CPSF1 – Cleavage and polyadenylation specific factor 1, Chlorocebus sabaeus [A0A0D9R822]

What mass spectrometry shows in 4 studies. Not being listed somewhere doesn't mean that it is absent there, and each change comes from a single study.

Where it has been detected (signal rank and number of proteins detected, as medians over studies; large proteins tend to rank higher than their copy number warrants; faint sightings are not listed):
- COS-7 cells  #1500 of 7900 (1 study)
- Vero E6 cells  #1500 of 5100 (2 studies, 1300 to 1700)
- Vero E6 cells (Chlorocebus sabaeus with Severe acute respiratory syndrome coronavirus 2)  #1400 of 4400 (3 studies, 1400 to 1700)